Proteins of the lung in lean and diet-induced obese Göttingen minipigs (1 to 307 of 923)

Lung tissue was taken from castrated Göttingen minipigs fed either standard chow or a high-fat, high-fructose, high-cholesterol diet for about three months. The animals had been given virus-free medium into the nose as mock controls in an influenza study, so the tissue shows the lung without infection. Whole tissue lysates were digested and measured by label-free data-independent acquisition.

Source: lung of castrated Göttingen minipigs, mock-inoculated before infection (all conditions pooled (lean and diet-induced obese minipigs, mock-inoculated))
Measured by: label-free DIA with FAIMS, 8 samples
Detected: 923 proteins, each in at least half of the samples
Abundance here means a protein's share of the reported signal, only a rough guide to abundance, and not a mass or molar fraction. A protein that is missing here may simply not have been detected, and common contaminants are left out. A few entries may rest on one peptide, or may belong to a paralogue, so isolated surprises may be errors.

| gene name | name | amount (%) |
| --- | --- | --- |
| A0A287B5T7 | Core Histone H2A/H2B/H3 domain-containing protein | 9.7 |
| HBB | Hemoglobin, beta | 4.9 |
| P62802 | Histone H4 | 4 |
| COL6A2 | Collagen alpha-2(VI) chain | 3.6 |
| TGM2 | Protein-glutamine gamma-glutamyltransferase 2 | 3.5 |
| TAGLN2 | Transgelin | 2.5 |
| A2M | Alpha-2-macroglobulin | 2.1 |
| PDIA3 | Protein disulfide-isomerase | 1.9 |
| H1-2 |  | 1.9 |
| TLN1 | Talin 1 | 1.5 |
| SCGB1A1 | Uteroglobin | 1.4 |
| LUM | Lumican | 1.2 |
| PRDX6 | Peroxiredoxin-6 | 1.1 |
| MYH9 | Myosin-9 | 0.94 |
| MIF | Macrophage migration inhibitory factor | 0.86 |
| CRIP2 | Cysteine-rich protein 2 | 0.75 |
| YWHAG | Tyrosine 3-monooxygenase/tryptophan 5-monooxygenase activation protein gamma | 0.72 |
| IGHM | Ig mu chain C region | 0.66 |
| COL6A3 | Collagen alpha-3(VI) chain | 0.59 |
| KRT19 | Keratin, type I cytoskeletal 19 | 0.59 |
| HSPA5 | Endoplasmic reticulum chaperone BIP | 0.57 |
| PRELP | Prolargin | 0.56 |
| ACTBL2 | Actin beta like 2 | 0.56 |
| OGN | Mimecan | 0.52 |
| UBE2V1 | Ubiquitin conjugating enzyme E2 V1 | 0.52 |
| CTSD | Cathepsin D | 0.52 |
| AKR1B1 | Aldo-keto reductase family 1 member B1 | 0.5 |
| SLC4A1 | Anion exchange protein | 0.49 |
| ARPC5 | Actin-related protein 2/3 complex subunit 5 | 0.49 |
| CSTB | Cystatin-B | 0.48 |
| RPL11 | Large ribosomal subunit protein uL5 | 0.47 |
| SUB1 | Activated RNA polymerase II transcriptional coactivator p15 | 0.46 |
| SERPINH1 | Serpin H1 | 0.45 |
| VIM | Vimentin | 0.44 |
| CAVIN1 | Caveolae associated protein 1 | 0.43 |
| DES | Desmin | 0.42 |
| RPL13A | Large ribosomal subunit protein uL13 | 0.41 |
| EEF2 | Elongation factor 2 | 0.4 |
| YWHAE | 14-3-3 protein epsilon | 0.38 |
| TPPP3 | Tubulin polymerization-promoting protein family member 3 | 0.35 |
| ARPC1B | Actin-related protein 2/3 complex subunit | 0.34 |
| S100A12 | Protein S100-A12 | 0.33 |
| RPL6 | Large ribosomal subunit protein eL6 | 0.33 |
| WDR1 | WD repeat-containing protein 1 | 0.33 |
| EHD2 | EH domain containing 2 | 0.32 |
| LAP3 | Cytosol aminopeptidase | 0.31 |
| SRSF3 | Serine/arginine-rich splicing factor 3 | 0.3 |
| H1-3 | Histone H2B | 0.3 |
| FKBP1A | FKBP prolyl isomerase 1A | 0.3 |
| IQGAP1 | Ras GTPase-activating-like protein IQGAP1 | 0.29 |
| TMSB4 | Thymosin beta-4 | 0.29 |
| RPS25 | 40S ribosomal protein S25 | 0.28 |
| AHNAK |  | 0.28 |
| BLVRB | Flavin reductase (NADPH) | 0.28 |
| COTL1 | Coactosin-like protein | 0.28 |
| LTA4H | Leukotriene A(4) hydrolase | 0.27 |
| SFPQ | Splicing factor proline and glutamine rich | 0.27 |
| A0A8W4FHY5 | Ig-like domain-containing protein | 0.26 |
| EZR | Ezrin | 0.26 |
| S100A8 | Protein S100 | 0.26 |
| RETN | Resistin | 0.26 |
| A0A8W4FGK7 | Ig-like domain-containing protein | 0.25 |
| PGAM1 | Phosphoglycerate mutase | 0.25 |
| A0A8W4FJA1 | Ig-like domain-containing protein | 0.25 |
| RPS17 | Small ribosomal subunit protein eS17 | 0.25 |
| CAVIN2 | Caveolae associated protein 2 | 0.24 |
| COX5B | Cytochrome c oxidase subunit 5B, mitochondrial | 0.24 |
| RPL4 | Large ribosomal subunit protein uL4 | 0.23 |
| ADIRF | Adipogenesis regulatory factor | 0.23 |
| GLO1 | Lactoylglutathione lyase | 0.23 |
| LOC396685 | Serpin domain-containing protein | 0.23 |
| SFTPA1 | Pulmonary surfactant-associated protein A | 0.22 |
| YWHAH | Tyrosine 3-monooxygenase/tryptophan 5-monooxygenase activation protein eta | 0.22 |
| SERPINC1 | Antithrombin-III | 0.22 |
| CAP1 | Adenylyl cyclase-associated protein | 0.22 |
| LCP1 | Lymphocyte cytosolic protein 1 | 0.21 |
| PR39 | Antibacterial protein PR-39 | 0.21 |
| KHDRBS1 | KH domain-containing, RNA-binding, signal transduction-associated protein 1 | 0.2 |
| RPL34 | Large ribosomal subunit protein eL34 | 0.2 |
| DAP | Death associated protein | 0.2 |
| NSD2 | Nuclear receptor binding SET domain protein 2 | 0.2 |
| CLIC1 | Chloride intracellular channel protein | 0.2 |
| UBE2V2 | Ubiquitin conjugating enzyme E2 V2 | 0.2 |
| RPSA | Small ribosomal subunit protein uS2 | 0.19 |
| NHERF2 | Na(+)/H(+) exchange regulatory cofactor NHE-RF | 0.19 |
| CNN1 | Calponin-1 | 0.18 |
| THBS1 | Thrombospondin-1 | 0.18 |
| F1SSA6 | Myosin-10 | 0.18 |
| AHCY | Adenosylhomocysteinase | 0.18 |
| ANXA4 | Annexin A4 | 0.18 |
| PCBP1 | Poly(rC) binding protein 1 | 0.18 |
| KRT7 | Keratin, type II cytoskeletal 7 | 0.17 |
| ALB | Albumin | 0.17 |
| AZU1 | Azurocidin | 0.17 |
| THY1 | Thy-1 membrane glycoprotein | 0.17 |
| KDM3B | Lysine-specific demethylase | 0.17 |
| OSTF1 | Osteoclast-stimulating factor 1 | 0.16 |
| WNT9B | Protein Wnt | 0.16 |
| SPAG8 | Sperm associated antigen 8 | 0.16 |
| APOA1 | Apolipoprotein A-I | 0.16 |
| KPNB1 | Importin subunit beta-1 | 0.16 |
| CRYAB | Alpha-crystallin B chain | 0.15 |
| ARHGDIB | Rho GDP dissociation inhibitor beta | 0.15 |
| KANK3 | KN motif and ankyrin repeat domains 3 | 0.15 |
| KCTD12 | Potassium channel tetramerization domain containing 12 | 0.15 |
| EIF3J | Eukaryotic translation initiation factor 3 subunit J | 0.15 |
| DDAH2 | DDAH family member 2, ADMA-independent | 0.15 |
| FASN | Fatty acid synthase | 0.15 |
| CCT8 | T-complex protein 1 subunit theta | 0.15 |
| LOC100525573 | Uncharacterized protein | 0.15 |
| EFNB2 | Ephrin-B2 | 0.14 |
| ITGA3 | Integrin alpha-3 | 0.14 |
| ALDOA | Fructose-bisphosphate aldolase | 0.14 |
| APOA2 | Apolipoprotein A-II | 0.14 |
| CDC42 | Cell division control protein 42 homolog | 0.14 |
| AGPS | Alkylglycerone-phosphate synthase | 0.14 |
| RPS4X | 40S ribosomal protein S4 | 0.14 |
| PPL | Periplakin | 0.14 |
| SERPIND1 | Heparin cofactor 2 | 0.14 |
| U2AF2 | Splicing factor U2AF subunit | 0.13 |
| A0A075B7H9 | Ig-like domain-containing protein | 0.13 |
| UBA1 | Ubiquitin-like modifier-activating enzyme 1 | 0.13 |
| RPS16 | Small ribosomal subunit protein uS9 | 0.13 |
| MVP | Major vault protein | 0.13 |
| APOA4 | Apolipoprotein A-IV | 0.13 |
| DHX9 | ATP-dependent RNA helicase A | 0.13 |
| GOT1 | Aspartate aminotransferase, cytoplasmic | 0.13 |
| EPX | Lactoperoxidase | 0.13 |
| APEX1 | DNA repair nuclease/redox regulator APEX1 | 0.13 |
| KIF5B | Kinesin-like protein | 0.12 |
| RPS11 | Small ribosomal subunit protein uS17 | 0.12 |
| CORO1B | Coronin | 0.12 |
| RPS27L | 40S ribosomal protein S27 | 0.12 |
| IYD | Iodotyrosine deiodinase 1 | 0.12 |
| LOC100739611 | Proteoglycan 3 | 0.12 |
| PPP2R1A | Serine/threonine-protein phosphatase 2A 65 kDa regulatory subunit A alpha isoform | 0.12 |
| APOC3 | Apolipoprotein C-III | 0.12 |
| HSPD1 | 60 kDa heat shock protein, mitochondrial | 0.11 |
| CNDP2 | Cytosolic non-specific dipeptidase | 0.11 |
| PAFAH1B3 | Platelet-activating factor acetylhydrolase IB subunit alpha1 | 0.11 |
| AGER |  | 0.11 |
| VAT1 | Synaptic vesicle membrane protein VAT-1 homolog | 0.11 |
| KRT18 | Keratin 18 | 0.11 |
| LA-DRB-d | HLA class II histocompatibility antigen, DRB1-4 beta chain isoform X2 | 0.11 |
| LAMB3 | Laminin subunit beta-3 | 0.11 |
| RPS9 | Small ribosomal subunit protein uS4 | 0.1 |
| LTBP4 | Latent-transforming growth factor beta-binding protein 4 | 0.1 |
| CLEC3B | C-type lectin domain family 3 member B | 0.1 |
| FSCN1 | Fascin | 0.1 |
| DCXR | L-xylulose reductase | 0.1 |
| A0A287A4Q2 |  | 0.1 |
| DCN | Decorin | 0.1 |
| RPS3A | Small ribosomal subunit protein eS1 | 0.1 |
| RPS15A | 40S ribosomal protein S15a | 0.1 |
| PSMA7 | Proteasome subunit alpha type | 0.099 |
| ASPN | Asporin | 0.098 |
| GPD1L | Glycerol-3-phosphate dehydrogenase [NAD(+)] | 0.097 |
| ACLY | ATP-citrate synthase | 0.096 |
| ABHD14B | Putative protein-lysine deacylase ABHD14B | 0.096 |
| COX6A1 | Cytochrome c oxidase subunit | 0.096 |
| DNAJB4 | DnaJ heat shock protein family (Hsp40) member B4 | 0.096 |
| SLA-DRA1 | MHC class II DR-alpha | 0.095 |
| APOC2 | Apolipoprotein C-II | 0.095 |
| RPL23 | Large ribosomal subunit protein uL14 | 0.095 |
| PODN | Sterol carrier protein 2 | 0.094 |
| AKAP12 | A-kinase anchoring protein 12 | 0.094 |
| SLC25A24 | Mitochondrial adenyl nucleotide antiporter SLC25A24 | 0.094 |
| FABP3 | Fatty acid-binding protein, heart | 0.093 |
| ITCH | E3 ubiquitin-protein ligase | 0.093 |
| A0A8W4FPQ3 | Envelope glycoprotein | 0.091 |
| PSAP | Saposin-B-Val | 0.091 |
| EHD4 | EH domain containing 4 | 0.091 |
| RPL32 | Large ribosomal subunit protein eL32 | 0.09 |
| HNRNPF | Heterogeneous nuclear ribonucleoprotein F | 0.09 |
| I3LN83 | START domain-containing protein | 0.089 |
| H1-10 | H1.10 linker histone | 0.087 |
| PCNP | PEST proteolytic signal-containing nuclear protein | 0.086 |
| H1-0 | Histone H1.0 | 0.086 |
| ARPC5L | Actin-related protein 2/3 complex subunit 5 | 0.086 |
| AKR1A1 | Aldo-keto reductase family 1 member A1 | 0.086 |
| RPL18 | Large ribosomal subunit protein eL18 | 0.086 |
| EFHD2 | EF-hand domain family member D2 | 0.085 |
| RPL38 | Large ribosomal subunit protein eL38 | 0.085 |
| AFG3L2 | AFG3 like matrix AAA peptidase subunit 2 | 0.084 |
| GPLD1 | Phosphatidylinositol-glycan-specific phospholipase D | 0.083 |
| ANXA11 | Annexin | 0.083 |
| RPL36 | 60S ribosomal protein L36 | 0.083 |
| TXNDC5 | Thioredoxin domain-containing protein 5 | 0.082 |
| RPS28 | Small ribosomal subunit protein eS28 | 0.082 |
| LOC100525613 | 40S ribosomal protein S27-like | 0.081 |
| LAMA5 | Laminin subunit alpha-5 | 0.081 |
| gag | Gag | 0.081 |
| RBM14 | RNA-binding protein 14 | 0.081 |
| NAGK | N-acetyl-D-glucosamine kinase | 0.08 |
| PRX | Periaxin | 0.08 |
| LMNA | Prelamin-A/C | 0.08 |
| KANK2 | KN motif and ankyrin repeat domain-containing protein 2 | 0.079 |
| CA1 | Carbonic anhydrase | 0.076 |
| SPR | Sepiapterin reductase | 0.073 |
| PODXL | Podocalyxin | 0.072 |
| ARCN1 | Coatomer subunit delta | 0.072 |
| PSMC1 | 26S proteasome regulatory subunit 4 | 0.072 |
| S100A9 | Protein S100-A9 | 0.071 |
| EIF3A | Eukaryotic translation initiation factor 3 subunit A | 0.071 |
| PRDX5 | Peroxiredoxin-5 | 0.071 |
| G6PD | Glucose-6-phosphate 1-dehydrogenase | 0.071 |
| LOC100519675 | Large ribosomal subunit protein eL33 | 0.07 |
| A0A287ATT2 | Ig-like domain-containing protein | 0.07 |
| ITGA1 | Integrin alpha-1 | 0.069 |
| FMO2 | Flavin-containing monooxygenase | 0.069 |
| STX11 | Syntaxin-11 | 0.069 |
| GNB2 | G protein subunit beta 2 | 0.069 |
| TF | Serotransferrin | 0.069 |
| RPL21 | Large ribosomal subunit protein eL21 | 0.069 |
| CENPV | Centromere protein V | 0.068 |
| COX5A | Cytochrome c oxidase subunit 5A, mitochondrial | 0.068 |
| ARPC1A | Actin-related protein 2/3 complex subunit | 0.068 |
| FMOD | Fibromodulin | 0.068 |
| A0A8W4FNF1 | Tankyrase 1-binding protein C-terminal domain-containing protein | 0.067 |
| NHLRC2 | NHL repeat-containing protein 2 | 0.067 |
| SH3BGRL | SH3 domain-binding glutamic acid-rich-like protein | 0.067 |
| PRTN3 | Proteinase 3 | 0.067 |
| PKM | Pyruvate kinase | 0.066 |
| BGN | Biglycan | 0.066 |
| LSM8 | U6 snRNA-associated Sm-like protein LSm8 | 0.066 |
| BANF1 | Barrier-to-autointegration factor | 0.066 |
| PDXK | Pyridoxal kinase | 0.065 |
| RAB5C | small monomeric GTPase | 0.064 |
| RPL13 | 60S ribosomal protein L13 | 0.064 |
| PTMS | Parathymosin | 0.064 |
| ANXA5 | Annexin | 0.064 |
| TFAM | Transcription factor A, mitochondrial | 0.064 |
| GARS1 | Glycine--tRNA ligase | 0.064 |
| COL4A5 | Collagen type IV alpha 5 chain | 0.063 |
| PSMA5 | Proteasome subunit alpha type | 0.063 |
| CLTA | Clathrin light chain | 0.063 |
| ACTN4 | Actinin alpha 4 | 0.063 |
| PSMC4 | 26S proteasome regulatory subunit 6B | 0.063 |
| RPL39 | Large ribosomal subunit protein eL39 | 0.063 |
| SSRP1 | FACT complex subunit SSRP1 | 0.063 |
| CAT | Catalase | 0.062 |
| SPATS2L | Spermatosis associated serine rich 2 like | 0.062 |
| CD59 | CD59 glycoprotein | 0.062 |
| ETF1 | Eukaryotic peptide chain release factor subunit 1 | 0.062 |
| GPI | Glucose-6-phosphate isomerase | 0.062 |
| PRPF8 | Pre-mRNA-processing-splicing factor 8 | 0.062 |
| EIF3C | Eukaryotic translation initiation factor 3 subunit C | 0.062 |
| COL4A3 | Collagen type IV alpha 3 chain | 0.061 |
| RCC2 | Protein RCC2 | 0.061 |
| RPS8 | 40S ribosomal protein S8 | 0.061 |
| DARS1 | Aspartate--tRNA ligase, cytoplasmic | 0.06 |
| LOC100155195 | GB1/RHD3-type G domain-containing protein | 0.06 |
| EPPK1 | Epiplakin | 0.06 |
| HNRNPDL | Heterogeneous nuclear ribonucleoprotein D-like | 0.06 |
| SSB | Lupus La protein | 0.06 |
| ARHGDIA | Rho GDP-dissociation inhibitor 1 | 0.06 |
| CSPG4 | Chondroitin sulfate proteoglycan 4 | 0.06 |
| RPS18 | Small ribosomal subunit protein uS13 | 0.059 |
| ISG15 | Ubiquitin-like protein ISG15 | 0.059 |
| FERMT3 | FERM domain containing kindlin 3 | 0.058 |
| SOD1 | Superoxide dismutase [Cu-Zn] | 0.058 |
| CACYBP | Calcyclin-binding protein | 0.058 |
| SEC14L3 | SEC14 like lipid binding 3 | 0.057 |
| TMEM74 | Transmembrane protein 74 | 0.057 |
| TMED10 | Transmembrane emp24 domain-containing protein 10 | 0.057 |
| CCAR2 | Cell cycle and apoptosis regulator 2 | 0.057 |
| LAMA4 | Laminin subunit alpha-4 | 0.057 |
| SOD3 | Superoxide dismutase [Cu-Zn] | 0.056 |
| RPS12 | Small ribosomal subunit protein eS12 | 0.056 |
| DNAJA1 | DnaJ homolog subfamily A member 1 | 0.056 |
| TSTD1 | Thiosulfate sulfurtransferase like domain containing 1 | 0.055 |
| PLVAP | Plasmalemma vesicle associated protein | 0.055 |
| HSPB3 | Heat shock protein beta-3 | 0.055 |
| A0A8W4FPY6 |  | 0.055 |
| OAS1 | 2'-5'-oligoadenylate synthase 1 | 0.055 |
| UQCRB |  | 0.055 |
| RPN1 | Dolichyl-diphosphooligosaccharide--protein glycosyltransferase subunit 1 | 0.055 |
| FN1 | Fibronectin | 0.054 |
| PARP1 | Poly [ADP-ribose] polymerase | 0.054 |
| A0A8W4FKJ9 | Ig-like domain-containing protein | 0.054 |
| CLIC4 | Chloride intracellular channel protein | 0.054 |
| PGRMC2 | Membrane-associated progesterone receptor component 1 | 0.054 |
| GSN | Gelsolin | 0.053 |
| PPP1R7 | Protein phosphatase 1 regulatory subunit 7 | 0.053 |
| UBE2L3 | E2 ubiquitin-conjugating enzyme | 0.053 |
| CKAP4 | Cytoskeleton associated protein 4 | 0.053 |
| PTGR3 | 15-oxoprostaglandin 13-reductase | 0.053 |
| MACF1 | Microtubule actin crosslinking factor 1 | 0.052 |
| RPS14 | Small ribosomal subunit protein uS11 | 0.052 |
| RPL23A | Large ribosomal subunit protein uL23 | 0.052 |
| PSMB4 | Proteasome subunit beta | 0.052 |
| ACAA2 | 3-ketoacyl-CoA thiolase, mitochondrial | 0.052 |
| QARS1 | Glutamine--tRNA ligase | 0.051 |
| AKAP6 | A-kinase anchor protein 6 | 0.051 |
| NDUFA8 | NADH dehydrogenase [ubiquinone] 1 alpha subcomplex subunit 8 | 0.051 |
| YWHAB | Tyrosine 3-monooxygenase/tryptophan 5-monooxygenase activation protein beta | 0.051 |
| ATP1B1 | Sodium/potassium-transporting ATPase subunit beta-1 | 0.051 |
| LXN | Latexin | 0.051 |
| PEBP1 | Phosphatidylethanolamine-binding protein 1 | 0.05 |
| PRKAR2A | cAMP-dependent protein kinase type II-alpha regulatory subunit | 0.05 |
| A0A287ARG2 | UBC core domain-containing protein | 0.05 |
| CRKL | Crk-like protein | 0.05 |
| UBQLN2 | Ubiquilin 2 | 0.05 |
| PPM1F | Protein phosphatase 1F | 0.049 |
| CLIC2 | Chloride intracellular channel protein | 0.049 |
| MYCBP | MYC binding protein | 0.049 |
| EVL | Ena/VASP-like protein | 0.049 |

Histones, collagen VI, the small leucine-rich matrix proteoglycans lumican, prolargin and mimecan, and transglutaminase 2 rank high, as expected for a cell-dense organ with a large connective-tissue scaffold. Uteroglobin (SCGB1A1) is a secretory product of airway club cells. Hemoglobin beta, the red-cell anion exchanger SLC4A1 and alpha-2-macroglobulin come from blood retained in this highly vascular tissue.